## Polar metabolites in untreated Bacillus subtilis lacking the MneP and MneS manganese exporters

MneP and MneS are cation diffusion facilitator proteins that pump excess manganese out of Bacillus subtilis. A mutant lacking both, built in the CU1065 background, was grown in LB at 37 °C without added manganese. Its polar metabolites were extracted in cold organic solvent and measured by negative-mode HILIC QTOF mass spectrometry.

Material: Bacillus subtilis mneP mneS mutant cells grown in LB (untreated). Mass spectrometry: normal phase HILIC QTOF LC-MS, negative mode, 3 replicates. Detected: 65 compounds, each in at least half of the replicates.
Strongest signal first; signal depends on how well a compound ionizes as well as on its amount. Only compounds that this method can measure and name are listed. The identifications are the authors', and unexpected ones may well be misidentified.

Glutamic acid
UMP
Succinic acid
Pyroglutamic acid
Lactic acid
UDP-N-acetylmuramic acid
ADP
AMP
Citric acid
UDP-N-acetylglucosamine
Mannitol
Galactitol
Glycine
UDP
AICAR
Hexose phosphate
Alanine
4-Methyl-2-oxovaleric acid
Alanyl-alanine
N-Acetyl-2,4-diaminobutanoic acid
3-Methyl-2-oxovaleric acid
Xanthine
Hexose
Phosphoenolpyruvic acid
CMP
Pantoic acid
2,3-Dihydroxy-2-methylpentanoic acid
2,3-Dihydroxy-3-methylvaleric acid
3-Deoxy-D-arabino-heptulosonate 7-phosphate
Aspartate 4-semialdehyde
GDP
UDP-hexose
GMP
CDP
3-Methyl-2-oxobutyric acid
Sedoheptulose 7-phosphate
Propionyl adenylate
2'-Deoxyadenosine
Malic acid
2-Deoxyribose
Methylmalic acid
Methylcitric acid
Homocitric acid
Glutamine
2-Oxoglutaric acid
Pyruvic acid
Glyceric acid
Hexose bisphosphate
6-Phosphoglucono-1,5-lactone
Succinic semialdehyde
Glutamylcysteine
Asparagine
Phenylpyruvic acid
Arabinose
Adenosine
Deoxyguanosine
Galactonic acid
Methylmaleic acid
Isopropylmalic acid
cis-Aconitic acid
2-Acetolactic acid
Homocysteine
4-Hydroxyglutamic acid
IMP
4-Acetamidobutanal

Glutamate, UMP and succinate lead the list. Several isomer pairs, such as 4-methyl- and 3-methyl-2-oxovaleric acid or mannitol and galactitol, share one signal, so their names are alternatives and not independent measurements.